## MOS2, Protein MOS2, Arabidopsis thaliana [Q9C801]

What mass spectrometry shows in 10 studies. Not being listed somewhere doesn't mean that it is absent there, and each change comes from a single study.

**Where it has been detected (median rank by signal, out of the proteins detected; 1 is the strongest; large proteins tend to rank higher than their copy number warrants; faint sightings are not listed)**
* seedling; #2600 of 5400 (2 studies, 2500 to 2700)
* mature pollen; #2300 of 3700 (1 study)
* seed; #5100 of 7800 (1 study)
* whole plant; #6700 of 10000 (1 study)

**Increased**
* Arabidopsis thaliana suspension cell cultures; phosphate vs phosphate-starved: 3.1× (n=4)

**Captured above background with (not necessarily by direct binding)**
* streptavidin pull-downs from biotin-treated 7-day-old Arabidopsis thaliana seedlings; GBPL3-TurboID-3HA pull-down vs wild-type control pull-down: quantified only in GBPL3 bait (n=2)
* streptavidin pull-downs from 10-day-old Arabidopsis thaliana seedlings; ACINUS-TurboID vs TurboID-YFP control: 33× (n=3)
* streptavidin pull-downs from 10-day-old Arabidopsis thaliana seedlings; ACINUSΔRSB-TurboID vs TurboID-YFP control: 4.3× (n=3)
* streptavidin pull-downs from 10-day-old Arabidopsis thaliana seedlings; PININ-TurboID vs TurboID-YFP control: 11× (n=3)
* streptavidin pull-downs from 10-day-old Arabidopsis thaliana seedlings; SR45-TurboID vs TurboID-YFP control: 11× (n=3)
* anti-GFP pull-downs from nucleus-enriched extracts of 10-day-old Arabidopsis thaliana seedlings; ACINUS-VENUS-TurboID pull-down vs YFP-TurboID control pull-down: quantified only in ACINUS bait (n=3)
* streptavidin pull-downs from biotin-treated Arabidopsis thaliana seedlings expressing TurboID fusions; RSB-TurboID pull-down vs YFP-TurboID control: 8.2× (n=3)